**Human proteins in a human fecal sample analysed by shotgun metaproteomics**

A single human stool sample was split and processed in parallel by several laboratories as part of a benchmarking exercise for gut metaproteomics workflows. Stool carries proteins from the resident bacteria, from digested food, and from the host: pancreatic digestive enzymes, shed intestinal epithelium, mucus, and secreted antibodies. This page covers the host-derived part of that mixture.

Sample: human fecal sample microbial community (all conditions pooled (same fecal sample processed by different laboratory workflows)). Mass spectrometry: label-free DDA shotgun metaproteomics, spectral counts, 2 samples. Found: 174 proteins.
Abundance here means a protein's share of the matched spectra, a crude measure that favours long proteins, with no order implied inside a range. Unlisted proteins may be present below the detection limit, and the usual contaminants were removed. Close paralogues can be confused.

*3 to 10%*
- AMY1A
- CELA3A
- FCGBP
- IGHA1
- MUC2
- SERPINA1

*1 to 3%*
- ANPEP
- CELA3B
- CLCA1
- CPA1
- CPB1
- CTRB2
- CTRC
- DMBT1
- ENPP7
- IGHM
- ITLN2
- MGAM
- P0DOX7 – Immunoglobulin kappa light chain
- PIGR
- PLA2G1B
- PRSS1
- SERPINB6

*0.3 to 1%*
- ACY1
- ALB
- ALPI
- AMY2A
- ASAH2
- CDHR2
- CEACAM5
- CEACAM7
- CEL
- CELA2A
- CLCA4
- CPA2
- CUZD1
- DEFA3
- DPEP1
- DPP4
- GAPDH
- GP2
- IGLC2
- ITLN1
- JCHAIN
- KLK1
- LCN2
- LYZ
- MEP1A
- MPO
- MUC5AC
- P0DOX2 – Immunoglobulin alpha-2 heavy chain
- P0DOX8 – Immunoglobulin lambda-1 light chain
- PLA2G2A
- PNLIP
- PRSS2
- REG1A
- rpoC from Escherichia coli
- S100A8
- S100A9
- SELENBP1
- SERPINA3
- SERPINC1
- TFF2
- TMPRSS15
- TTR
- ZG16

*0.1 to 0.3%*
- ACE
- ACTB
- AMY2B
- ANXA11
- ANXA2
- APOD
- ATP5F1A
- ATP5F1B
- AZGP1
- BST1
- CA4
- CD9
- CDH1
- CEACAM1
- CEACAM6
- clpB from Escherichia coli
- CLPS
- CPO
- EPX
- FLNC
- gapC from Escherichia coli
- GFM2
- H4C1
- IGHV3-30-5
- IGHV3-72
- IGHV4-34
- LGALS3BP
- MUC13
- MUC5B
- MUC6
- MYH1
- NAALADL1
- pckA from Escherichia coli
- RNASE3
- rplK from Escherichia coli
- SERPINB1
- SMPDL3B
- SOD1
- TTN
- TUFM
- UBA52

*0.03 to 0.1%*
- ACTA1
- ADA
- ALDOA
- ANXA4
- APP
- ATP2A1
- ATRN
- CDA
- CDH17
- CDHR5
- CKMT1A
- CPOX
- CPQ
- CTSG
- CYCS
- DLD
- DNASE1
- DNPEP
- ENO1
- ENPEP
- ENPP3
- FOLH1
- glyA from Escherichia coli
- HSPA9
- IGHG2
- IGKV2D-24
- IGKV2D-26
- IGKV2D-28
- IGKV3D-20
- IGKV4-1
- LAP3
- LGALS3
- LGALS4
- lpp from Escherichia coli
- LTF
- MEP1B
- MME
- MYH2
- MYH3
- MYH6
- NPM1
- ompA from Escherichia coli
- P0DOX5 – Immunoglobulin gamma-1 heavy chain
- PGAM1
- PLB1
- PRTN3
- PYGM
- QSOX1
- rffH from Escherichia coli
- SDCBP2
- SERPINA5
- SIAE
- SLC25A4
- SLC26A3
- SLPI
- SRI
- TFF3
- TMEM256
- TPM1
- ulaF from Escherichia coli
- uxaC from Escherichia coli
- VDAC1
- XPNPEP2
- ybhJ from Escherichia coli
- ydjL from Escherichia coli

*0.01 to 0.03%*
- NT5E
- TPM3

Pancreatic digestive enzymes are prominent near the top of the list: elastases, carboxypeptidases A1, A2 and B, chymotrypsins, trypsins, pancreatic amylase and phospholipase A2, with salivary amylase also ranking high. Mucus components (MUC2, FCGBP, CLCA1, ZG16, TFF2) and secretory immunoglobulin A with its J chain and polymeric immunoglobulin receptor also rank high, along with brush-border enzymes such as aminopeptidase N, maltase-glucoamylase and intestinal alkaline phosphatase. Microbial proteins, which make up much of a stool metaproteome, are poorly represented here, so this list should be read as a host-protein profile, not a survey of the whole community. Values are each protein's share of spectral counts, not absolute amounts, and the replicates are repeat workflows on a stool sample from a single person, not samples from different individuals.